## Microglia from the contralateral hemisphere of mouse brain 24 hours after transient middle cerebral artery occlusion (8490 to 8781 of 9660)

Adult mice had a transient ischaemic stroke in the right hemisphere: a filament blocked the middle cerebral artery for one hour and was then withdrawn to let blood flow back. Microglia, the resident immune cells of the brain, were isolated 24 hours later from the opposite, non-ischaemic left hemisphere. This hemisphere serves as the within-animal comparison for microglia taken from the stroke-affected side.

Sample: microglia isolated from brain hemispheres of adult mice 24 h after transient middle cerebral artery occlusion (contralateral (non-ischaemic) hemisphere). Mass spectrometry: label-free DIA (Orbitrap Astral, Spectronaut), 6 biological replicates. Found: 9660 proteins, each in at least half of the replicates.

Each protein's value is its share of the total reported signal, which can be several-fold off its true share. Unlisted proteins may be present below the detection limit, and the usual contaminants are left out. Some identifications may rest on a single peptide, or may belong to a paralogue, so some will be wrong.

8490. Actin-related protein 3B (Actr3b)  2.6 ppm
8491. Protein Hook homolog 1 (Hook1)  2.6 ppm
8492. Aspartoacylase (Aspa)  2.6 ppm
8493. Intraflagellar transport protein 172 homolog (Ift172)  2.6 ppm
8494. E3 ubiquitin-protein ligase Praja-2 (Pja2)  2.6 ppm
8495. Tumor necrosis factor (Tnf)  2.6 ppm
8496. Transcription factor E2-alpha (Tcf3)  2.6 ppm
8497. Serine/threonine-protein kinase SIK2 (Sik2)  2.6 ppm
8498. tRNA-uridine aminocarboxypropyltransferase 1 (Dtwd1)  2.6 ppm
8499. Ras/Rap GTPase-activating protein SynGAP (Syngap1)  2.6 ppm
8500. Katanin p60 ATPase-containing subunit A-like 1 (Katnal1)  2.6 ppm
8501. Prostate tumor-overexpressed gene 1 protein homolog (Ptov1)  2.6 ppm
8502. Phospholipid phosphatase-related protein type 3 (Plppr3)  2.6 ppm
8503. Transcription factor RFX3 (Rfx3)  2.6 ppm
8504. Ribosomal RNA processing protein 1 homolog B (Rrp1b)  2.6 ppm
8505. Zinc finger homeobox protein 2 (Zfhx2)  2.6 ppm
8506. Proteasome maturation protein (Pomp)  2.6 ppm
8507. Prolactin-2C2 (Prl2c2/Prl2c3/Prl2c5)  2.6 ppm
8508. Phosphatidylserine synthase 1 (Ptdss1)  2.6 ppm
8509. Protection of telomeres protein 1 (Pot1)  2.6 ppm
8510. Beta-1,4-galactosyltransferase 6 (B4galt6)  2.6 ppm
8511. Glutamate receptor 3 (Gria3)  2.6 ppm
8512. KAT8 regulatory NSL complex subunit 3 (Kansl3)  2.6 ppm
8513. Mitochondrial thiamine pyrophosphate carrier (Slc25a19)  2.6 ppm
8514. Biogenesis of lysosome-related organelles complex 1 subunit 6 (Bloc1s6)  2.6 ppm
8515. Proton-coupled zinc antiporter SLC30A5 (Slc30a5)  2.6 ppm
8516. Protein POF1B (Pof1b)  2.6 ppm
8517. Connector enhancer of kinase suppressor of ras 3 (Cnksr3)  2.6 ppm
8518. G-protein coupled receptor-associated sorting protein 2 (Gprasp2)  2.6 ppm
8519. Unconventional myosin-X (Myo10)  2.6 ppm
8520. Ceramide synthase 4 (Cers4)  2.5 ppm
8521. Collagen alpha-1(VIII) chain (Col8a1)  2.5 ppm
8522. Katanin-interacting protein (Katnip)  2.5 ppm
8523. Neuropilin-1 (Nrp1)  2.5 ppm
8524. Spectrin alpha chain, erythrocytic 1 (Spta1)  2.5 ppm
8525. cAMP-dependent protein kinase inhibitor alpha (Pkia)  2.5 ppm
8526. Tissue-type plasminogen activator (Plat)  2.5 ppm
8527. S100P-binding protein (S100pbp)  2.5 ppm
8528. Extracellular superoxide dismutase [Cu-Zn] (Sod3)  2.5 ppm
8529. Phosphatidate phosphatase LPIN2 (Lpin2)  2.5 ppm
8530. WD repeat-containing protein 46 (Wdr46)  2.5 ppm
8531. E3 ubiquitin-protein ligase RNF166 (Rnf166)  2.5 ppm
8532. Transcription termination factor 2, mitochondrial (Mterf2)  2.5 ppm
8533. tRNA N(3)-cytidine methyltransferase METTL2 (Mettl2)  2.5 ppm
8534. RNA-binding protein PNO1 (Pno1)  2.5 ppm
8535. RAC-gamma serine/threonine-protein kinase (Akt3)  2.5 ppm
8536. Metal cation symporter ZIP14 (Slc39a14)  2.5 ppm
8537. Queuine tRNA-ribosyltransferase accessory subunit 2 (Qtrt2)  2.5 ppm
8538. Ribonuclease P protein subunit p38 (Rpp38)  2.5 ppm
8539. ATP-dependent RNA helicase DDX50 (Ddx50)  2.5 ppm
8540. F-box only protein 28 (Fbxo28)  2.5 ppm
8541. Cyclin-dependent kinase-like 5 (Cdkl5)  2.5 ppm
8542. Ubinuclein-2 (Ubn2)  2.5 ppm
8543. Proline and serine-rich protein 1 (Proser1)  2.5 ppm
8544. Membrane-bound transcription factor site-1 protease (Mbtps1)  2.5 ppm
8545. Tetratricopeptide repeat protein 21A (Ttc21a)  2.5 ppm
8546. Zinc finger protein 219 (Znf219)  2.5 ppm
8547. F-box only protein 11 (Fbxo11)  2.5 ppm
8548. Neurogenic locus notch homolog protein 1 (Notch1)  2.5 ppm
8549. Toll-like receptor 5 (Tlr5)  2.5 ppm
8550. Kelch-like protein 36 (Klhl36)  2.5 ppm
8551. Paired immunoglobulin-like receptor B (Pirb)  2.5 ppm
8552. Regulatory solute carrier protein family 1 member 1 (Rsc1a1)  2.5 ppm
8553. Pentatricopeptide repeat-containing protein 1, mitochondrial (Ptcd1)  2.5 ppm
8554. Lysine-specific demethylase 4A (Kdm4a)  2.5 ppm
8555. 2'-5'-oligoadenylate synthase-like protein 1 (Oasl1)  2.5 ppm
8556. Solute carrier family 25 member 44 (Slc25a44)  2.5 ppm
8557. Serine/threonine-protein kinase Nek1 (Nek1)  2.5 ppm
8558. Sphingosine 1-phosphate receptor 1 (S1pr1)  2.5 ppm
8559. Aquaporin-11 (Aqp11)  2.5 ppm
8560. Pleckstrin homology domain-containing family B member 1 (Plekhb1)  2.5 ppm
8561. Voltage-dependent calcium channel subunit alpha-2/delta-3 (Cacna2d3)  2.5 ppm
8562. Glycoprotein-N-acetylgalactosamine 3-beta-galactosyltransferase 1 (C1galt1)  2.5 ppm
8563. Homocysteine-responsive endoplasmic reticulum-resident ubiquitin-like domain member 2 protein (Herpud2)  2.5 ppm
8564. Serine/threonine/tyrosine-interacting protein (Styx)  2.5 ppm
8565. Cilia- and flagella-associated protein 161 (Cfap161)  2.5 ppm
8566. NEDD4 family-interacting protein 1 (Ndfip1)  2.4 ppm
8567. Rho GTPase-activating protein SYDE1 (Syde1)  2.4 ppm
8568. Amyloid-beta A4 precursor protein-binding family A member 3 (Apba3)  2.4 ppm
8569. Kazrin (Kazn)  2.4 ppm
8570. Disintegrin and metalloproteinase domain-containing protein 11 (Adam11)  2.4 ppm
8571. Serum response factor (Srf)  2.4 ppm
8572. Ankyrin-3 (Ank3)  2.4 ppm
8573. Sorting nexin-14 (Snx14)  2.4 ppm
8574. Lysine-rich coiled-coil protein 1 (Krcc1)  2.4 ppm
8575. SH2B adapter protein 2 (Sh2b2)  2.4 ppm
8576. Roundabout homolog 1 (Robo1)  2.4 ppm
8577. Catenin alpha-3 (Ctnna3)  2.4 ppm
8578. Protein SLC31A2 (Slc31a2)  2.4 ppm
8579. FAST kinase domain-containing protein 2, mitochondrial (Fastkd2)  2.4 ppm
8580. Neuromedin-U (Nmu)  2.4 ppm
8581. Perilipin-1 (Plin1)  2.4 ppm
8582. Mesoderm induction early response protein 3 (Mier3)  2.4 ppm
8583. Complement C1r-A subcomponent (C1ra)  2.4 ppm
8584. AP-4 complex subunit sigma-1 (Ap4s1)  2.4 ppm
8585. Gamma-aminobutyric acid receptor subunit beta-3 (Gabrb3)  2.4 ppm
8586. Protein unc-13 homolog B (Unc13b)  2.4 ppm
8587. MAX gene-associated protein (Mga)  2.4 ppm
8588. Chondroitin sulfate synthase 1 (Chsy1)  2.4 ppm
8589. Mpv17-like protein (Mpv17l)  2.4 ppm
8590. Cerebellar degeneration-related protein 2 (Cdr2)  2.4 ppm
8591. DENN domain-containing protein 4B (Dennd4b)  2.4 ppm
8592. Ras association domain-containing protein 8 (Rassf8)  2.4 ppm
8593. Catenin alpha-2 (Ctnna2)  2.4 ppm
8594. DnaJ homolog subfamily C member 28 (Dnajc28)  2.4 ppm
8595. Zinc finger CCCH domain-containing protein 8 (Zc3h8)  2.4 ppm
8596. DNA topoisomerase 2-binding protein 1 (Topbp1)  2.4 ppm
8597. Protein lifeguard 3 (Tmbim1)  2.4 ppm
8598. Transmembrane protein 164 (Tmem164)  2.4 ppm
8599. Transmembrane glycoprotein NMB (Gpnmb)  2.4 ppm
8600. Four and a half LIM domains protein 5 (Fhl5)  2.4 ppm
8601. Tyrosine-protein phosphatase non-receptor type 14 (Ptpn14)  2.4 ppm
8602. Carbonic anhydrase 1 (Ca1)  2.4 ppm
8603. Ral guanine nucleotide dissociation stimulator-like 2 (Rgl2)  2.4 ppm
8604. Derlin-2 (Derl2)  2.4 ppm
8605. Synaptotagmin-12 (Syt12)  2.4 ppm
8606. Uridine diphosphate glucose pyrophosphatase NUDT22 (Nudt22)  2.4 ppm
8607. M-phase phosphoprotein 9 (Mphosph9)  2.4 ppm
8608. Testis-expressed protein 15 (Tex15)  2.4 ppm
8609. NADH-ubiquinone oxidoreductase chain 2 (mt-Nd2)  2.4 ppm
8610. Collagen triple helix repeat-containing protein 1 (Cthrc1)  2.4 ppm
8611. S1 RNA-binding domain-containing protein 1 (Srbd1)  2.4 ppm
8612. Dual specificity protein kinase CLK2 (Clk2)  2.4 ppm
8613. Structural maintenance of chromosomes protein 2 (Smc2)  2.4 ppm
8614. Dermatan-sulfate epimerase (Dse)  2.4 ppm
8615. Synaptic vesicle 2-related protein (Svop)  2.4 ppm
8616. Adhesion G protein-coupled receptor L1 (Adgrl1)  2.3 ppm
8617. Protein Daple (Ccdc88c)  2.3 ppm
8618. Matrilin-1 (Matn1)  2.3 ppm
8619. Mucin-6 (Muc6)  2.3 ppm
8620. RCC1 and BTB domain-containing protein 1 (Rcbtb1)  2.3 ppm
8621. Serpin B13 (Serpinb13)  2.3 ppm
8622. Nucleolar protein 3 (Nol3)  2.3 ppm
8623. Semaphorin-4B (Sema4b)  2.3 ppm
8624. Pleckstrin homology-like domain family B member 1 (Phldb1)  2.3 ppm
8625. Peroxisomal ATPase PEX6 (Pex6)  2.3 ppm
8626. Protein DOP1A (Dop1a)  2.3 ppm
8627. Guanine nucleotide-binding protein-like 3-like protein (Gnl3l)  2.3 ppm
8628. S-adenosylmethionine decarboxylase proenzyme 2 (Amd2/Amd1)  2.3 ppm
8629. Elongator complex protein 5 (Elp5)  2.3 ppm
8630. E3 ubiquitin-protein ligase NEURL3 (Neurl3)  2.3 ppm
8631. Pleckstrin homology-like domain family B member 2 (Phldb2)  2.3 ppm
8632. Receptor-type tyrosine-protein phosphatase beta (Ptprb)  2.3 ppm
8633. ORC ubiquitin ligase 1 (Obi1)  2.3 ppm
8634. Zinc finger protein 746 (Znf746)  2.3 ppm
8635. NF-kappa-B-repressing factor (Nkrf)  2.3 ppm
8636. Activity-dependent neuroprotector homeobox protein 2 (Adnp2)  2.3 ppm
8637. E3 ubiquitin-protein ligase RNF216 (Rnf216)  2.3 ppm
8638. Cholinesterase (Bche)  2.3 ppm
8639. BDNF/NT-3 growth factors receptor (Ntrk2)  2.3 ppm
8640. Protein FAM118A (Fam118a)  2.3 ppm
8641. Transcription factor IIIB 90 kDa subunit (Brf1)  2.3 ppm
8642. Non-homologous end joining factor IFFO1 (Iffo1)  2.3 ppm
8643. Dedicator of cytokinesis protein 5 (Dock5)  2.3 ppm
8644. SNF-related serine/threonine-protein kinase (Snrk)  2.3 ppm
8645. Solute carrier family 66 member 3 (Slc66a3)  2.3 ppm
8646. Tripartite motif-containing protein 30A (Trim30a)  2.3 ppm
8647. Ufm1-specific protease 1 (Ufsp1)  2.3 ppm
8648. Nucleotide-binding oligomerization domain-containing protein 1 (Nod1)  2.3 ppm
8649. DEP domain-containing protein 7 (Depdc7)  2.3 ppm
8650. BOS complex subunit TMEM147 (Tmem147)  2.3 ppm
8651. Lysosomal cobalamin transporter ABCD4 (Abcd4)  2.3 ppm
8652. Laminin subunit beta-3 (Lamb3)  2.3 ppm
8653. E3 SUMO-protein ligase CBX4 (Cbx4)  2.3 ppm
8654. Basic leucine zipper transcriptional factor ATF-like 3 (Batf3)  2.3 ppm
8655. Beta-secretase 1 (Bace1)  2.3 ppm
8656. Anaphase-promoting complex subunit 16 (Anapc16)  2.3 ppm
8657. Protein AF-10 (Mllt10)  2.3 ppm
8658. Ribosome biogenesis protein NOP53 (Nop53)  2.3 ppm
8659. Epithelial discoidin domain-containing receptor 1 (Ddr1)  2.3 ppm
8660. DNA excision repair protein ERCC-5 (Ercc5)  2.3 ppm
8661. Cytochrome P450 2J5 (Cyp2j5/Cyp2j6)  2.3 ppm
8662. Cdc42 effector protein 1 (Cdc42ep1)  2.3 ppm
8663. Chromodomain-helicase-DNA-binding protein 1-like (Chd1l)  2.3 ppm
8664. Myotubularin-related protein 10 (Mtmr10)  2.3 ppm
8665. Tetratricopeptide repeat protein 27 (Ttc27)  2.3 ppm
8666. HEAT repeat-containing protein 6 (Heatr6)  2.3 ppm
8667. Hamartin (Tsc1)  2.3 ppm
8668. Suppressor of tumorigenicity 7 protein (St7)  2.3 ppm
8669. Zinc finger matrin-type protein 5 (Zmat5)  2.3 ppm
8670. Angiotensinogen (Agt)  2.2 ppm
8671. Centrosomal protein of 70 kDa (Cep70)  2.2 ppm
8672. Coordinator of PRMT5 and differentiation stimulator (Coprs)  2.2 ppm
8673. Putative Polycomb group protein ASXL2 (Asxl2)  2.2 ppm
8674. Zinc finger HIT domain-containing protein 3 (Znhit3)  2.2 ppm
8675. Myocilin (Myoc)  2.2 ppm
8676. Ubiquitin carboxyl-terminal hydrolase 16 (Usp16)  2.2 ppm
8677. Cdc42 effector protein 5 (Cdc42ep5)  2.2 ppm
8678. CAAX prenyl protease 2 (Rce1)  2.2 ppm
8679. Phosphatidylinositol 4,5-bisphosphate 3-kinase catalytic subunit alpha isoform (Pik3ca)  2.2 ppm
8680. Ankyrin repeat domain-containing protein 27 (Ankrd27)  2.2 ppm
8681. Leucine-rich repeat-containing protein 23 (Lrrc23)  2.2 ppm
8682. Inverted formin-2 (Inf2)  2.2 ppm
8683. Protein FAM117B (Fam117b)  2.2 ppm
8684. Centrobin (Cntrob)  2.2 ppm
8685. Bifunctional UDP-N-acetylglucosamine 2-epimerase/N-acetylmannosamine kinase (Gne)  2.2 ppm
8686. Integral membrane protein GPR137B (Gpr137b)  2.2 ppm
8687. Cysteine-rich secretory protein LCCL domain-containing 2 (Crispld2)  2.2 ppm
8688. Regulator of G-protein signaling 18 (Rgs18)  2.2 ppm
8689. GRB2-related adaptor protein 2 (Grap2)  2.2 ppm
8690. Rho GTPase-activating protein 21 (Arhgap21)  2.2 ppm
8691. F-box/LRR-repeat protein 8 (Fbxl8)  2.2 ppm
8692. Phosphatidylinositol 4-phosphate 5-kinase type-1 alpha (Pip5k1a)  2.2 ppm
8693. Chromodomain-helicase-DNA-binding protein 6 (Chd6)  2.2 ppm
8694. mRNA-decapping enzyme 1B (Dcp1b)  2.2 ppm
8695. Suppressor of fused homolog (Sufu)  2.2 ppm
8696. Pleckstrin homology domain-containing family M member 2 (Plekhm2)  2.2 ppm
8697. Piezo-type mechanosensitive ion channel component 1 (Piezo1)  2.2 ppm
8698. F-box DNA helicase 1 (Fbh1)  2.2 ppm
8699. Myelin protein zero-like protein 1 (Mpzl1)  2.2 ppm
8700. Tyrosine-protein kinase ZAP-70 (Zap70)  2.2 ppm
8701. Muscle, skeletal receptor tyrosine-protein kinase (Musk)  2.2 ppm
8702. TBC1 domain family member 25 (Tbc1d25)  2.2 ppm
8703. Atypical chemokine receptor 3 (Ackr3)  2.2 ppm
8704. Glutaredoxin-like protein C5orf63 homolog (Q9CWB7)  2.2 ppm
8705. Transcription initiation factor TFIID subunit 13 (Taf13)  2.2 ppm
8706. Zinc-regulated GTPase metalloprotein activator 1 (Zng1)  2.2 ppm
8707. G-protein coupled receptor 157 (Gpr157)  2.2 ppm
8708. Synaptotagmin-6 (Syt6)  2.2 ppm
8709. tRNA-dihydrouridine(16/17) synthase [NAD(P)(+)]-like (Dus1l)  2.2 ppm
8710. Vasculin-like protein 1 (Gpbp1l1)  2.2 ppm
8711. Prolyl endopeptidase FAP (Fap)  2.2 ppm
8712. Interleukin-3 receptor class 2 subunit beta (Csf2rb2)  2.2 ppm
8713. Collagen alpha-2(VI) chain (Col6a2)  2.2 ppm
8714. Serine/threonine-protein kinase NLK (Nlk)  2.2 ppm
8715. NAD(P) transhydrogenase, mitochondrial (Nnt)  2.2 ppm
8716. DnaJ homolog subfamily B member 9 (Dnajb9)  2.2 ppm
8717. Zinc finger protein 428 (Znf428)  2.2 ppm
8718. Transcription factor 20 (Tcf20)  2.2 ppm
8719. Sclerostin domain-containing protein 1 (Sostdc1)  2.2 ppm
8720. Neural cell adhesion molecule 2 (Ncam2)  2.2 ppm
8721. Inhibitor of Bruton tyrosine kinase (Ibtk)  2.2 ppm
8722. Toll-like receptor 6 (Tlr6)  2.2 ppm
8723. Coiled-coil domain-containing protein 40 (Ccdc40)  2.2 ppm
8724. Dystrophia myotonica WD repeat-containing protein (Dmwd)  2.2 ppm
8725. Molybdenum cofactor sulfurase (Mocos)  2.2 ppm
8726. Very long chain fatty acid elongase 4 (Elovl4)  2.2 ppm
8727. Trimeric intracellular cation channel type B (Tmem38b)  2.2 ppm
8728. CASP8 and FADD-like apoptosis regulator (Cflar)  2.2 ppm
8729. 5-taurinomethyluridine-[tRNA] synthase subunit GTPB3, mitochondrial (Gtpbp3)  2.1 ppm
8730. Calcipressin-3 (Rcan3)  2.1 ppm
8731. Zinc finger CCHC domain-containing protein 10 (Zcchc10)  2.1 ppm
8732. Nuclear apoptosis-inducing factor 1 (Naif1)  2.1 ppm
8733. TBC1 domain family member 20 (Tbc1d20)  2.1 ppm
8734. All-trans-retinol 13,14-reductase (Retsat)  2.1 ppm
8735. Diacylglycerol kinase epsilon (Dgke)  2.1 ppm
8736. Protein fem-1 homolog B (Fem1b)  2.1 ppm
8737. Ubiquitin-conjugating enzyme E2 S (Ube2s)  2.1 ppm
8738. Mediator of RNA polymerase II transcription subunit 26 (Med26)  2.1 ppm
8739. Folylpolyglutamate synthase, mitochondrial (Fpgs)  2.1 ppm
8740. Ral GTPase-activating protein subunit alpha-2 (Ralgapa2)  2.1 ppm
8741. Condensin-2 complex subunit H2 (Ncaph2)  2.1 ppm
8742. Roquin-1 (Rc3h1)  2.1 ppm
8743. Phosphatidylinositol-3,5-bisphosphate 3-phosphatase MTMR14 (Mtmr14)  2.1 ppm
8744. Outer dynein arm-docking complex subunit 4 (Odad4)  2.1 ppm
8745. Ataxin-7-like protein 3 (Atxn7l3)  2.1 ppm
8746. Zinc finger-containing ubiquitin peptidase 1 (Zup1)  2.1 ppm
8747. Hexosaminidase D (Hexd)  2.1 ppm
8748. Microtubule-associated serine/threonine-protein kinase 3 (Mast3)  2.1 ppm
8749. Sprouty-related, EVH1 domain-containing protein 1 (Spred1)  2.1 ppm
8750. Ubinuclein-1 (Ubn1)  2.1 ppm
8751. Filamin-A-interacting protein 1 (Filip1)  2.1 ppm
8752. Bromodomain and WD repeat-containing protein 1 (Brwd1)  2.1 ppm
8753. DnaJ homolog subfamily B member 5 (Dnajb5)  2.1 ppm
8754. Lysine-specific demethylase 4B (Kdm4b)  2.1 ppm
8755. Laforin (Epm2a)  2.1 ppm
8756. AN1-type zinc finger protein 1 (Zfand1)  2.1 ppm
8757. Interferon-induced protein with tetratricopeptide repeats 2 (Ifit2)  2.1 ppm
8758. Meiosis regulator and mRNA stability factor 1 (Marf1)  2.1 ppm
8759. Retinal guanylyl cyclase 1 (Gucy2e)  2.1 ppm
8760. Voltage-dependent calcium channel beta subunit-associated regulatory protein (Cbarp)  2.1 ppm
8761. WAP four-disulfide core domain protein 3 (Wfdc3)  2.1 ppm
8762. Gem-associated protein 7 (Gemin7)  2.1 ppm
8763. Glycerol-3-phosphate acyltransferase 4 (Gpat4)  2.1 ppm
8764. Endosome-associated-trafficking regulator 1 (Entr1)  2.1 ppm
8765. Peroxisome assembly protein 26 (Pex26)  2.1 ppm
8766. TBC1 domain family member 31 (Tbc1d31)  2.1 ppm
8767. ATR-interacting protein (Atrip)  2.1 ppm
8768. Rabphilin-3A (Rph3a)  2.1 ppm
8769. Potassium/sodium hyperpolarization-activated cyclic nucleotide-gated channel 3 (Hcn3)  2.1 ppm
8770. GTP-binding protein 8 (Gtpbp8)  2.1 ppm
8771. Uncharacterized protein C9orf40 homolog (Q8VCE4)  2.1 ppm
8772. Nesprin-3 (Syne3)  2.1 ppm
8773. Sperm-associated antigen 16 protein (Spag16)  2.1 ppm
8774. Structure-specific endonuclease subunit SLX4 (Slx4)  2.1 ppm
8775. E3 SUMO-protein ligase PIAS4 (Pias4)  2.1 ppm
8776. Bcl-2-like protein 2 (Bcl2l2)  2.1 ppm
8777. Proteasome assembly chaperone 3 (Psmg3)  2.1 ppm
8778. Rab-interacting lysosomal protein (Rilp)  2 ppm
8779. Interferon-induced transmembrane protein 1 (Ifitm1)  2 ppm
8780. Sprouty-related, EVH1 domain-containing protein 2 (Spred2)  2 ppm
8781. Rho guanine nucleotide exchange factor 15 (Arhgef15)  2 ppm